Chlorocebus sabaeus A0A0D9SBT3 (Uncharacterized protein)

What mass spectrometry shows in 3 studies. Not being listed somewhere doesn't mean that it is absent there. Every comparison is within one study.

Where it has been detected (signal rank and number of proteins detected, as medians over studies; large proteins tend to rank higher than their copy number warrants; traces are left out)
COS-7 cells	rank 1500 of 7900 (1 study)
Vero E6 cells	rank 2900 of 6100 (1 study)
Vero E6 cells (Chlorocebus sabaeus with Severe acute respiratory syndrome coronavirus 2)	rank 2700 of 5300 (2 studies, 2300 to 3000)